## Protein abundance in human HCT-116 colon cancer cells treated with DMSO vehicle (rows 1–457 of 8698)

HCT-116 is a human colorectal carcinoma cell line that is widely used in cancer and cell-cycle research. The cells were exposed to the DMSO vehicle alone for 24 hours and lysed whole. They serve as the untreated reference for experiments with RBM39-degrading compounds.

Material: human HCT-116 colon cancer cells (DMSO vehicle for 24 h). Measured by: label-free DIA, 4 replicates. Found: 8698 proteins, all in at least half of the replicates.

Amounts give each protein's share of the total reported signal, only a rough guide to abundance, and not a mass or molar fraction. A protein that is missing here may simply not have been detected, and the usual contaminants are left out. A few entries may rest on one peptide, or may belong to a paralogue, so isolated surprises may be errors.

Histone H2AX (H2AX/H2AC21): 4.6%; Glyceraldehyde-3-phosphate dehydrogenase (GAPDH): 2.8%; POTE ankyrin domain family member I (POTEI/ACTB/ACTG1/…): 2.4%; Histone H1.4 (H1-4/H1-2): 2%; Heat shock protein HSP 90-beta (HSP90AB1/HSP90AB3P): 1.6%; Peptidyl-prolyl cis-trans isomerase A (PPIA): 1.4%; Histone H4 (H4C1): 1.4%; Actin, cytoplasmic 1 (ACTB/ACTG1): 1.3%; Heat shock protein HSP 90-alpha (HSP90AA1/HSP90AB1/HSP90AA2P/…): 1.2%; Tubulin alpha-4A chain (TUBA4A/TUBA1C): 0.98%; Alpha-enolase (ENO1/ENO2/ENO3): 0.98%; Tubulin alpha-1C chain (TUBA1C): 0.91%; Ubiquitin-ribosomal protein eS31 fusion protein (RPS27A/UBA52): 0.65%; Heat shock cognate 71 kDa protein (HSPA8/HSPA1L/HSPA2): 0.65%; Tubulin beta-4A chain (TUBB4A/TUBB/TUBB4B/…): 0.64%; Keratin, type II cytoskeletal 8 (KRT8): 0.64%; Nucleoside diphosphate kinase A (NME1/NME2): 0.61%; Fructose-bisphosphate aldolase A (ALDOA): 0.57%; Tubulin alpha chain-like 3 (TUBAL3/TUBA4A/TUBA1C): 0.55%; Pyruvate kinase PKM (PKM): 0.52%; Macrophage migration inhibitory factor (MIF): 0.51%; Profilin-1 (PFN1): 0.5%.
Histone H1.2 (H1-2): 0.47%; L-lactate dehydrogenase B chain (LDHB): 0.45%; Tubulin beta chain (TUBB): 0.44%; Peroxiredoxin-2 (PRDX2/PRDX1): 0.41%; 14-3-3 protein zeta/delta (YWHAZ): 0.39%; Large ribosomal subunit protein eL13 (RPL13): 0.39%; Heterogeneous nuclear ribonucleoprotein A1 (HNRNPA1): 0.38%; High mobility group protein HMG-I/HMG-Y (HMGA1): 0.38%; Putative nucleoside diphosphate kinase (NME2P1/NME1/NME2): 0.36%; Heterogeneous nuclear ribonucleoproteins A2/B1 (HNRNPA2B1): 0.36%; Histone H2B type F-S (H2BC12L/H2BC14): 0.35%; 60 kDa heat shock protein, mitochondrial (HSPD1): 0.35%; Large ribosomal subunit protein uL15 (RPL27A): 0.34%; Triosephosphate isomerase (TPI1): 0.33%; Thymosin beta-10 (TMSB10): 0.32%; 10 kDa heat shock protein, mitochondrial (HSPE1): 0.32%; GTP-binding nuclear protein Ran (RAN): 0.32%; Keratin, type I cytoskeletal 18 (KRT18): 0.3%; Ezrin (EZR/MSN/RDX): 0.3%; ATP synthase F(1) complex subunit beta, mitochondrial (ATP5F1B): 0.29%; T-complex protein 1 subunit theta (CCT8): 0.29%; Tubulin beta-4B chain (TUBB4B): 0.28%.
Large ribosomal subunit protein uL4 (RPL4): 0.27%; L-lactate dehydrogenase A chain (LDHA): 0.27%; Nucleolin (NCL): 0.26%; Small ribosomal subunit protein eS8 (RPS8): 0.26%; Small ribosomal subunit protein eS10 (RPS10): 0.26%; Elongation factor 2 (EEF2): 0.25%; Large ribosomal subunit protein eL14 (RPL14): 0.22%; Large ribosomal subunit protein eL30 (RPL30): 0.22%; Cofilin-1 (CFL1): 0.22%; Prothymosin alpha (PTMA): 0.22%; Endoplasmic reticulum chaperone BiP (HSPA5): 0.22%; Large ribosomal subunit protein P2 (RPLP2): 0.22%; Thioredoxin (TXN): 0.22%; Poly(rC)-binding protein 3 (PCBP3/PCBP2): 0.22%; Tropomyosin alpha-3 chain (TPM3/TPM2/TPM1/…): 0.21%; Small ribosomal subunit protein uS3 (RPS3): 0.21%; T-complex protein 1 subunit gamma (CCT3): 0.21%; Large ribosomal subunit protein eL6 (RPL6): 0.21%; Elongation factor 1-beta (EEF1B2/EEF1D): 0.2%; Endoplasmin (HSP90B1): 0.2%; Putative heat shock protein HSP 90-beta 2 (HSP90AB2P): 0.2%; Keratin, type I cytoskeletal 19 (KRT19): 0.2%.
Fatty acid-binding protein 5 (FABP5): 0.2%; Large ribosomal subunit protein uL23 (RPL23A): 0.19%; Large ribosomal subunit protein eL18 (RPL18): 0.19%; Large ribosomal subunit protein uL11 (RPL12): 0.19%; ATP synthase F(1) complex subunit alpha, mitochondrial (ATP5F1A): 0.19%; Ubiquitin-like FUBI-ribosomal protein eS30 fusion protein (FAU): 0.19%; Heterogeneous nuclear ribonucleoprotein D0 (HNRNPD): 0.18%; Small ribosomal subunit protein eS6 (RPS6): 0.18%; Transketolase (TKT): 0.18%; Malate dehydrogenase, mitochondrial (MDH2): 0.18%; Eukaryotic initiation factor 4A-I (EIF4A1/EIF4A2): 0.18%; Elongation factor 1-gamma (EEF1G): 0.17%; Small ribosomal subunit protein uS2 (RPSA): 0.17%; Peroxiredoxin-1 (PRDX1): 0.17%; Heterogeneous nuclear ribonucleoprotein M (HNRNPM): 0.17%; Nucleophosmin (NPM1): 0.17%; Stress-70 protein, mitochondrial (HSPA9): 0.16%; X-ray repair cross-complementing protein 6 (XRCC6): 0.16%; Heterogeneous nuclear ribonucleoprotein U (HNRNPU): 0.16%; 14-3-3 protein theta (YWHAQ/YWHAB/SFN/…): 0.16%; Small ribosomal subunit protein uS9 (RPS16): 0.16%; Large ribosomal subunit protein uL13 (RPL13A): 0.15%.
Heterogeneous nuclear ribonucleoproteins C1/C2 (HNRNPC): 0.15%; Fatty acid synthase (FASN): 0.15%; Calreticulin (CALR): 0.15%; Large ribosomal subunit protein uL2 (RPL8): 0.15%; Heterogeneous nuclear ribonucleoprotein A3 (HNRNPA3): 0.15%; High mobility group protein B1 (HMGB1): 0.15%; Heterogeneous nuclear ribonucleoprotein H (HNRNPH1): 0.15%; Histone H2B type 3-B (H2BC26): 0.15%; Poly(rC)-binding protein 1 (PCBP1): 0.15%; Small ribosomal subunit protein RACK1 (RACK1): 0.14%; Small ribosomal subunit protein eS4, X isoform (RPS4X): 0.14%; ATP synthase F(0) complex subunit g, mitochondrial (ATP5MG): 0.14%; Eukaryotic translation initiation factor 5A-1 (EIF5A/EIF5A2): 0.14%; Serine/arginine-rich splicing factor 1 (SRSF1): 0.14%; Enhancer of rudimentary homolog (ERH): 0.14%; Bifunctional phosphoribosylaminoimidazole carboxylase/phosphoribosylaminoimidazole succinocarboxamide synthetase (PAICS): 0.14%; Heterogeneous nuclear ribonucleoprotein K (HNRNPK): 0.14%; Large ribosomal subunit protein uL18 (RPL5): 0.14%; Small ribosomal subunit protein eS17 (RPS17): 0.14%; Prostaglandin E synthase 3 (PTGES3): 0.14%; Small ribosomal subunit protein eS1 (RPS3A): 0.13%; Small ribosomal subunit protein uS4 (RPS9): 0.13%.
T-complex protein 1 subunit delta (CCT4): 0.13%; Alpha-actinin-4 (ACTN4/ACTN1): 0.13%; Nascent polypeptide-associated complex subunit alpha, muscle-specific form (NACA): 0.13%; Serine/arginine-rich splicing factor 3 (SRSF3): 0.13%; Solute carrier family 25 member 3 (SLC25A3): 0.12%; Acidic leucine-rich nuclear phosphoprotein 32 family member A (ANP32A/ANP32B): 0.12%; Creatine kinase B-type (CKB): 0.12%; Protein disulfide-isomerase A3 (PDIA3): 0.12%; T-complex protein 1 subunit beta (CCT2): 0.12%; Large ribosomal subunit protein uL1 (RPL10A): 0.12%; Large ribosomal subunit protein eL28 (RPL28): 0.12%; Rho GDP-dissociation inhibitor 1 (ARHGDIA): 0.12%; Probable ATP-dependent RNA helicase DDX5 (DDX5/DDX17): 0.12%; Large ribosomal subunit protein eL8 (RPL7A): 0.12%; Protein disulfide-isomerase (P4HB): 0.12%; ADP-ribosylation factor 4 (ARF4/ARF3/ARF1/…): 0.12%; Small ribosomal subunit protein eS25 (RPS25): 0.11%; Phosphoglycerate mutase 1 (PGAM1): 0.11%; Large ribosomal subunit protein uL30 (RPL7): 0.11%; Peptidyl-prolyl cis-trans isomerase B (PPIB): 0.11%; Stathmin (STMN1): 0.11%; Small ribosomal subunit protein uS11 (RPS14): 0.11%.
Thioredoxin-dependent peroxide reductase, mitochondrial (PRDX3): 0.11%; ATP-dependent RNA helicase DDX39A (DDX39A/DDX39B): 0.11%; Large ribosomal subunit protein eL21 (RPL21): 0.11%; Peroxiredoxin-6 (PRDX6): 0.11%; Small ribosomal subunit protein eS28 (RPS28): 0.11%; F-actin-capping protein subunit beta (CAPZB): 0.11%; Heterogeneous nuclear ribonucleoprotein D-like (HNRNPDL): 0.11%; ADP/ATP translocase 2 (SLC25A5/SLC25A6): 0.11%; Large ribosomal subunit protein eL20 (RPL18A): 0.11%; Proliferation-associated protein 2G4 (PA2G4): 0.1%; Protein SET (SET): 0.1%; Small ribosomal subunit protein uS10 (RPS20): 0.1%; Phosphoglycerate kinase 1 (PGK1): 0.1%; Large ribosomal subunit protein uL14 (RPL23): 0.1%; Calmodulin-1 (CALM1/CALM2/CALM3): 0.1%; Large ribosomal subunit protein eL31 (RPL31): 0.1%; Small ribosomal subunit protein uS15 (RPS13): 0.1%; Calnexin (CANX): 0.099%; Large ribosomal subunit protein eL27 (RPL27): 0.099%; Polyadenylate-binding protein 1 (PABPC1): 0.097%; Small ribosomal subunit protein uS5 (RPS2): 0.097%; Eukaryotic translation initiation factor 6 (EIF6): 0.097%.
X-ray repair cross-complementing protein 5 (XRCC5): 0.095%; Annexin A1 (ANXA1): 0.094%; Y-box-binding protein 1 (YBX1): 0.094%; Synaptic vesicle membrane protein VAT-1 homolog (VAT1): 0.092%; T-complex protein 1 subunit eta (CCT7): 0.092%; Stress-induced-phosphoprotein 1 (STIP1): 0.092%; Palmitoyl-protein thioesterase ABHD10, mitochondrial (ABHD10): 0.092%; Annexin A5 (ANXA5): 0.092%; Large ribosomal subunit protein uL3 (RPL3): 0.091%; Large ribosomal subunit protein eL22 (RPL22): 0.091%; Small ribosomal subunit protein eS19 (RPS19): 0.09%; Heterogeneous nuclear ribonucleoprotein Q (SYNCRIP): 0.089%; RNA-binding protein FUS (FUS/TAF15): 0.089%; Myosin-9 (MYH9): 0.089%; Hsc70-interacting protein (ST13): 0.088%; Eukaryotic initiation factor 4A-III (EIF4A3/EIF4A1/EIF4A2): 0.088%; Glutathione S-transferase P (GSTP1): 0.088%; Interleukin enhancer-binding factor 2 (ILF2): 0.087%; Galectin-1 (LGALS1): 0.087%; Cytochrome b5 type B (CYB5B): 0.086%; Small ribosomal subunit protein uS13 (RPS18): 0.086%; Proliferating cell nuclear antigen (PCNA): 0.086%.
Large ribosomal subunit protein eL29 (RPL29): 0.085%; Elongation factor 1-delta (EEF1D): 0.085%; Adenosylhomocysteinase (AHCY): 0.085%; Heat shock 70 kDa protein 1-like (HSPA1L): 0.084%; Annexin A2 (ANXA2): 0.084%; Ras-related protein Rab-13 (RAB13/RAB15/RAB8A/…): 0.084%; Small ribosomal subunit protein uS7 (RPS5): 0.084%; Heat shock 70 kDa protein 4L (HSPA4L/HSPA4/HSPH1): 0.084%; Heat shock 70 kDa protein 1A (HSPA1A/HSPA1B): 0.084%; Histone H2A.Z (H2AZ1/H2AZ2): 0.084%; Malate dehydrogenase, cytoplasmic (MDH1): 0.083%; Small ribosomal subunit protein uS8 (RPS15A): 0.083%; Glucose-6-phosphate isomerase (GPI): 0.083%; Heat shock protein beta-1 (HSPB1): 0.083%; Basigin (BSG): 0.083%; Superoxide dismutase [Cu-Zn] (SOD1): 0.083%; Heterogeneous nuclear ribonucleoprotein R (HNRNPR/SYNCRIP): 0.082%; T-complex protein 1 subunit alpha (TCP1): 0.082%; Chloride intracellular channel protein 1 (CLIC1): 0.081%; Poly(U)-binding-splicing factor PUF60 (PUF60): 0.08%; Glutathione S-transferase omega-1 (GSTO1): 0.08%; Large ribosomal subunit protein eL24 (RPL24): 0.079%.
Small ribosomal subunit protein eS21 (RPS21): 0.079%; Non-POU domain-containing octamer-binding protein (NONO): 0.078%; RNA 2'-O-methyltransferase FBLL1 (FBLL1): 0.077%; Eukaryotic translation initiation factor 4H (EIF4H): 0.077%; Large ribosomal subunit protein eL36 (RPL36): 0.076%; Neutral alpha-glucosidase AB (GANAB): 0.075%; Pre-mRNA-processing factor 19 (PRPF19): 0.075%; Large ribosomal subunit protein uL24 (RPL26/RPL26L1): 0.075%; Aspartate aminotransferase, mitochondrial (GOT2): 0.075%; Small nuclear ribonucleoprotein-associated proteins B and B' (SNRPB): 0.074%; Septin-9 (SEPTIN9): 0.074%; Elongation factor Tu, mitochondrial (TUFM): 0.074%; Destrin (DSTN): 0.074%; Large ribosomal subunit protein eL19 (RPL19): 0.073%; Myosin light chain 6B (MYL6B/MYL6): 0.073%; Transcription intermediary factor 1-beta (TRIM28): 0.072%; Large ribosomal subunit protein uL10 (RPLP0): 0.072%; Large ribosomal subunit protein uL6 (RPL9): 0.071%; Nucleolar RNA helicase 2 (DDX21): 0.07%; rRNA 2'-O-methyltransferase fibrillarin (FBL): 0.069%; Ras-related protein Rab-15 (RAB15): 0.069%; Plectin (PLEC): 0.068%.
Large ribosomal subunit protein eL15 (RPL15): 0.068%; Large ribosomal subunit protein eL32 (RPL32): 0.068%; Lamina-associated polypeptide 2, isoform alpha (TMPO): 0.067%; Phosphatidylethanolamine-binding protein 1 (PEBP1): 0.067%; Complement component 1 Q subcomponent-binding protein, mitochondrial (C1QBP): 0.067%; Histone H3.3 (H3-3A): 0.067%; RNA-binding motif protein, X chromosome (RBMX/RBMXL1): 0.067%; Small ribosomal subunit protein eS12 (RPS12): 0.066%; Vesicle-associated membrane protein-associated protein A (VAPA): 0.066%; NHP2-like protein 1 (SNU13): 0.066%; Large ribosomal subunit protein uL22 (RPL17): 0.066%; Prelamin-A/C (LMNA): 0.066%; Cytosolic acyl coenzyme A thioester hydrolase (ACOT7): 0.065%; Far upstream element-binding protein 2 (KHSRP): 0.065%; Adenylyl cyclase-associated protein 1 (CAP1): 0.064%; Parkinson disease protein 7 (PARK7): 0.063%; Small ribosomal subunit protein uS17 (RPS11): 0.063%; T-complex protein 1 subunit epsilon (CCT5): 0.063%; Small nuclear ribonucleoprotein Sm D3 (SNRPD3): 0.063%; Oxygen-dependent coproporphyrinogen-III oxidase, mitochondrial (CPOX): 0.062%; Small ribosomal subunit protein uS19 (RPS15): 0.061%; Ran-specific GTPase-activating protein (RANBP1): 0.06%.
Heterogeneous nuclear ribonucleoprotein A/B (HNRNPAB): 0.06%; Sodium/potassium-transporting ATPase subunit alpha-1 (ATP1A1/ATP1A3/ATP1A2): 0.06%; Heat shock 70 kDa protein 4 (HSPA4): 0.059%; Non-selective voltage-gated ion channel VDAC1 (VDAC1): 0.059%; Poly(rC)-binding protein 2 (PCBP2): 0.059%; Y-box-binding protein 3 (YBX3/YBX1): 0.059%; Eukaryotic translation initiation factor 2 subunit 3 (EIF2S3): 0.058%; Putative heat shock protein HSP 90-beta 4 (HSP90AB4P): 0.058%; Clathrin heavy chain 1 (CLTC): 0.058%; ATP synthase F(1) complex subunit delta, mitochondrial (ATP5F1D): 0.058%; Proteasome subunit alpha type-5 (PSMA5): 0.058%; HLA class I histocompatibility antigen, B alpha chain (HLA-B/HLA-H/HLA-A/…): 0.057%; Actin-related protein 2 (ACTR2): 0.057%; Leucine-rich PPR motif-containing protein, mitochondrial (LRPPRC): 0.056%; Prohibitin 1 (PHB1): 0.056%; Flap endonuclease 1 (FEN1): 0.056%; Peptidyl-prolyl cis-trans isomerase FKBP1A (FKBP1A): 0.055%; Large ribosomal subunit protein eL38 (RPL38): 0.055%; Transitional endoplasmic reticulum ATPase (VCP): 0.055%; Inorganic pyrophosphatase (PPA1): 0.055%; Small ribosomal subunit protein eS24 (RPS24): 0.055%; Nucleoside diphosphate kinase B (NME2): 0.055%.
WD repeat-containing protein 1 (WDR1): 0.054%; DNA replication licensing factor MCM2 (MCM2): 0.054%; RuvB-like 2 (RUVBL2): 0.054%; Valine--tRNA ligase (VARS1): 0.053%; Eukaryotic translation initiation factor 3 subunit H (EIF3H): 0.053%; Serine/arginine repetitive matrix protein 2 (SRRM2): 0.053%; Elongin-B (ELOB): 0.052%; Protein disulfide-isomerase A6 (PDIA6): 0.052%; Heterogeneous nuclear ribonucleoprotein L (HNRNPL): 0.051%; FACT complex subunit SPT16 (SUPT16H): 0.051%; Perilipin-3 (PLIN3): 0.051%; Interleukin enhancer-binding factor 3 (ILF3): 0.051%; Ribose-phosphate pyrophosphokinase 2 (PRPS2/PRPS1): 0.051%; Serine/arginine-rich splicing factor 2 (SRSF2): 0.05%; 14-3-3 protein epsilon (YWHAE): 0.05%; Dolichyl-diphosphooligosaccharide--protein glycosyltransferase subunit 1 (RPN1): 0.05%; Ubiquitin-conjugating enzyme E2 variant 1 (UBE2V1/UBE2V2): 0.05%; Small nuclear ribonucleoprotein E (SNRPE): 0.05%; T-complex protein 1 subunit zeta (CCT6A): 0.05%; F-actin-capping protein subunit alpha-2 (CAPZA2/CAPZA1): 0.05%; Peroxiredoxin-5, mitochondrial (PRDX5): 0.05%; THO complex subunit 4 (ALYREF): 0.05%.
Eukaryotic translation initiation factor 3 subunit E (EIF3E): 0.049%; Serine/arginine-rich splicing factor 7 (SRSF7): 0.049%; Serine/arginine-rich splicing factor 4 (SRSF4/SRSF5/SRSF6): 0.049%; Myosin light polypeptide 6 (MYL6): 0.048%; Eukaryotic translation initiation factor 3 subunit A (EIF3A): 0.048%; Activated RNA polymerase II transcriptional coactivator p15 (SUB1): 0.048%; D-dopachrome decarboxylase (DDT): 0.048%; 14-3-3 protein gamma (YWHAG): 0.048%; Tropomyosin beta chain (TPM2/TPM4): 0.048%; Signal recognition particle 9 kDa protein (SRP9): 0.048%; SERPINE1 mRNA-binding protein 1 (SERBP1): 0.048%; Nucleolar protein 58 (NOP58): 0.047%; Small ubiquitin-related modifier 2 (SUMO2): 0.047%; Eukaryotic translation initiation factor 3 subunit C (EIF3C): 0.047%; Importin subunit alpha-1 (KPNA2): 0.047%; Serine/threonine-protein kinase N1 (PKN1): 0.047%; Cyclin-dependent kinase 1 (CDK1): 0.047%; ATP-dependent RNA helicase A (DHX9): 0.047%; Polypyrimidine tract-binding protein 1 (PTBP1): 0.047%; Serine/threonine-protein phosphatase 2A catalytic subunit beta isoform (PPP2CB/PPP2CA): 0.047%; Non-selective voltage-gated ion channel VDAC2 (VDAC2): 0.047%; Parathymosin (PTMS): 0.046%.
Filamin-A (FLNA): 0.046%; SUMO-conjugating enzyme UBC9 (UBE2I): 0.046%; DNA topoisomerase 1 (TOP1): 0.046%; Nucleosome assembly protein 1-like 1 (NAP1L1): 0.046%; ADP-ribosylation factor 3 (ARF3/ARF1): 0.046%; Translationally-controlled tumor protein (TPT1): 0.046%; Protein S100-A4 (S100A4): 0.045%; FACT complex subunit SSRP1 (SSRP1): 0.045%; Prohibitin-2 (PHB2): 0.045%; Exportin-2 (CSE1L): 0.045%; 26S proteasome regulatory subunit 4 (PSMC1): 0.045%; ELAV-like protein 1 (ELAVL1): 0.045%; ATP-citrate synthase (ACLY): 0.045%; Ubiquitin-like modifier-activating enzyme 1 (UBA1): 0.044%; ATP-dependent RNA helicase DDX3X (DDX3X/DDX3Y/DDX5/…): 0.044%; LIM and SH3 domain protein 1 (LASP1): 0.044%; Large ribosomal subunit protein uL5 (RPL11): 0.044%; Serine/threonine-protein phosphatase PP1-gamma catalytic subunit (PPP1CC/PPP1CA/PPP1CB): 0.044%; Ubiquitin-conjugating enzyme E2 N (UBE2N): 0.043%; Inosine-5'-monophosphate dehydrogenase 2 (IMPDH2): 0.043%; Eukaryotic translation initiation factor 3 subunit K (EIF3K): 0.043%; Guanine nucleotide-binding protein subunit alpha-12 (GNA12/GNA13): 0.043%.
DNA replication licensing factor MCM6 (MCM6): 0.043%; Acidic leucine-rich nuclear phosphoprotein 32 family member B (ANP32B): 0.043%; 26S proteasome regulatory subunit 6B (PSMC4): 0.043%; Serine/threonine-protein phosphatase 2A 65 kDa regulatory subunit A alpha isoform (PPP2R1A/PPP2R1B): 0.043%; Tumor protein D54 (TPD52L2): 0.043%; Actin-related protein 3 (ACTR3): 0.043%; Large ribosomal subunit protein uL16 (RPL10): 0.043%; Cytochrome c oxidase subunit 5A, mitochondrial (COX5A): 0.042%; 14-3-3 protein sigma (SFN): 0.042%; Splicing factor 3B subunit 3 (SF3B3): 0.042%; Serine/arginine-rich splicing factor 9 (SRSF9): 0.042%; Proteasome subunit alpha type-1 (PSMA1): 0.042%; Myosin regulatory light chain 12B (MYL12B/MYL12A): 0.042%; Ubiquilin-4 (UBQLN4/UBQLN1): 0.042%; RNA-binding protein 39 (RBM39): 0.042%; Splicing factor 3B subunit 2 (SF3B2): 0.042%; UV excision repair protein RAD23 homolog B (RAD23B): 0.042%; Protein arginine N-methyltransferase 1 (PRMT1): 0.042%; Neuroblast differentiation-associated protein AHNAK (AHNAK): 0.041%; Poly [ADP-ribose] polymerase 1 (PARP1): 0.041%; Cystatin-B (CSTB): 0.041%; Core histone macro-H2A.1 (MACROH2A1): 0.041%.
Rab GDP dissociation inhibitor alpha (GDI1/GDI2): 0.041%; ATP synthase peripheral stalk subunit d, mitochondrial (ATP5PD): 0.041%; Eukaryotic peptide chain release factor subunit 1 (ETF1): 0.04%; GMP synthase [glutamine-hydrolyzing] (GMPS): 0.04%; S-phase kinase-associated protein 1 (SKP1): 0.04%; DNA repair nuclease/redox regulator APEX1 (APEX1): 0.04%; Leucine-rich repeat-containing protein 59 (LRRC59): 0.04%; Aspartate aminotransferase, cytoplasmic (GOT1): 0.04%; U1 small nuclear ribonucleoprotein 70 kDa (SNRNP70): 0.04%; Apoptosis inhibitor 5 (API5): 0.04%; 6-phosphogluconate dehydrogenase, decarboxylating (PGD): 0.039%; Ras GTPase-activating protein-binding protein 1 (G3BP1/G3BP2): 0.039%; Leukotriene A-4 hydrolase (LTA4H): 0.039%; ADP/ATP translocase 1 (SLC25A4/SLC25A6): 0.039%; High mobility group protein B2 (HMGB2): 0.039%; Hsp90 co-chaperone Cdc37 (CDC37): 0.039%; Ubiquitin-conjugating enzyme E2 K (UBE2K): 0.039%; A-kinase anchor protein 12 (AKAP12): 0.039%; Guanine nucleotide-binding protein G(I)/G(S)/G(T) subunit beta-1 (GNB1/GNB2): 0.039%; Proteasome subunit alpha type-3 (PSMA3): 0.039%; RNA-binding protein with serine-rich domain 1 (RNPS1): 0.039%; Proteasome subunit beta type-1 (PSMB1): 0.039%.
Dolichyl-diphosphooligosaccharide--protein glycosyltransferase 48 kDa subunit (DDOST): 0.039%; Protein disulfide-isomerase A4 (PDIA4): 0.038%; Ubiquitin recognition factor in ER-associated degradation protein 1 (UFD1): 0.038%; ATP-dependent 6-phosphofructokinase, platelet type (PFKP): 0.038%; Peptidyl-prolyl cis-trans isomerase FKBP4 (FKBP4): 0.038%; DNA-dependent protein kinase catalytic subunit (PRKDC): 0.038%; Ras-related protein Rab-5A (RAB5A/RAB5C/RAB5B): 0.038%; Katanin p60 ATPase-containing subunit A-like 2 (KATNAL2): 0.038%; Protein phosphatase 1G (PPM1G): 0.038%; S-methyl-5'-thioadenosine phosphorylase (MTAP): 0.038%; Deoxyuridine 5'-triphosphate nucleotidohydrolase, mitochondrial (DUT): 0.038%; DnaJ homolog subfamily A member 1 (DNAJA1): 0.037%; Glutathione reductase, mitochondrial (GSR): 0.037%; Importin-5 (IPO5): 0.037%; Transforming protein RhoA (RHOA): 0.037%; Phenylalanine--tRNA ligase alpha subunit (FARSA): 0.037%; Serine/threonine-protein phosphatase PGAM5, mitochondrial (PGAM5): 0.037%; Fascin (FSCN1): 0.037%; Calcyclin-binding protein (CACYBP): 0.037%; Citrate synthase, mitochondrial (CS): 0.037%; Glucosidase 2 subunit beta (PRKCSH): 0.037%; BUB3-interacting and GLEBS motif-containing protein ZNF207 (ZNF207): 0.037%.
Nuclear pore complex protein Nup93 (NUP93): 0.037%; Adenylate kinase 2, mitochondrial (AK2): 0.037%; 26S proteasome regulatory subunit 8 (PSMC5): 0.036%; D-3-phosphoglycerate dehydrogenase (PHGDH): 0.036%; Barrier-to-autointegration factor (BANF1): 0.036%; ATP synthase peripheral stalk subunit OSCP, mitochondrial (ATP5PO): 0.036%; Caprin-1 (CAPRIN1): 0.036%; Pyruvate dehydrogenase E1 component subunit alpha, somatic form, mitochondrial (PDHA1): 0.036%; Ornithine aminotransferase, mitochondrial (OAT): 0.036%; Activator of 90 kDa heat shock protein ATPase homolog 1 (AHSA1): 0.036%; ATP-dependent RNA helicase DHX15 (DHX15): 0.036%; Sodium/potassium-transporting ATPase subunit beta-1 (ATP1B1): 0.036%; Splicing factor 1 (SF1): 0.036%; Ribonucleoside-diphosphate reductase subunit M2 (RRM2): 0.036%; Eukaryotic translation initiation factor 3 subunit B (EIF3B): 0.036%; Mitotic checkpoint protein BUB3 (BUB3): 0.036%; Proteasome subunit alpha type-7 (PSMA7): 0.036%; Importin subunit beta-1 (KPNB1): 0.035%; KH domain-containing, RNA-binding, signal transduction-associated protein 3 (KHDRBS3/KHDRBS1): 0.035%; Proteasome subunit beta type-5 (PSMB5): 0.035%; Annexin A3 (ANXA3): 0.035%; Thioredoxin-like protein 1 (TXNL1): 0.035%.
Hyaluronan synthase 1 (HAS1): 0.035%, seen in 3 of 4; Acyl-CoA-binding protein (DBI): 0.034%; General transcription factor IIH subunit 2 (GTF2H2): 0.034%; Microtubule-associated protein 4 (MAP4): 0.034%; Nuclear migration protein nudC (NUDC): 0.034%; Rho-related GTP-binding protein RhoC (RHOC/RHOA): 0.034%; Heat shock protein 75 kDa, mitochondrial (TRAP1): 0.034%; Cold-inducible RNA-binding protein (CIRBP): 0.034%; Peroxiredoxin-4 (PRDX4): 0.034%; Obg-like ATPase 1 (OLA1): 0.034%; Aspartate--tRNA ligase, cytoplasmic (DARS1): 0.034%; C-1-tetrahydrofolate synthase, cytoplasmic (MTHFD1): 0.034%; 26S proteasome non-ATPase regulatory subunit 6 (PSMD6): 0.034%; Sodium/potassium-transporting ATPase subunit beta-3 (ATP1B3): 0.034%; Isoleucine--tRNA ligase, cytoplasmic (IARS1): 0.033%; Cytochrome c oxidase subunit 4 isoform 1, mitochondrial (COX4I1): 0.033%; Vesicle-associated membrane protein-associated protein B/C (VAPB/VAPA): 0.033%; Spermatid perinuclear RNA-binding protein (STRBP): 0.033%; Eukaryotic translation initiation factor 3 subunit F (EIF3F): 0.033%; Vigilin (HDLBP): 0.033%; Mitogen-activated protein kinase 1 (MAPK1): 0.033%; Serine hydroxymethyltransferase, mitochondrial (SHMT2): 0.033%.
Adenine phosphoribosyltransferase (APRT): 0.033%; Small ribosomal subunit protein eS4, Y isoform 1 (RPS4Y1/RPS4X/RPS4Y2): 0.033%; Glycogen phosphorylase, liver form (PYGL/PYGB/PYGM): 0.033%; RuvB-like 1 (RUVBL1): 0.033%; Small nuclear ribonucleoprotein Sm D2 (SNRPD2): 0.033%; Peroxisomal ATPase PEX1 (PEX1): 0.033%; Cytochrome c oxidase subunit 6B1 (COX6B1): 0.032%; Histone-binding protein RBBP4 (RBBP4): 0.032%; Eukaryotic translation initiation factor 4 gamma 1 (EIF4G1): 0.032%; S-formylglutathione hydrolase (ESD): 0.032%; Thioredoxin domain-containing protein 17 (TXNDC17): 0.032%; Purine nucleoside phosphorylase (PNP): 0.032%; Splicing factor, proline- and glutamine-rich (SFPQ): 0.032%; Asparagine--tRNA ligase, cytoplasmic (NARS1): 0.032%; Prefoldin subunit 2 (PFDN2): 0.032%; Lactoylglutathione lyase (GLO1): 0.032%; Far upstream element-binding protein 1 (FUBP1): 0.032%.

The most abundant proteins are those expected of a proliferating cell lysate: histones, glycolytic enzymes such as GAPDH, enolase, aldolase and pyruvate kinase, actin, tubulins and HSP90. Keratins 8 and 18, the simple-epithelium keratin pair, confirm the epithelial origin of the line.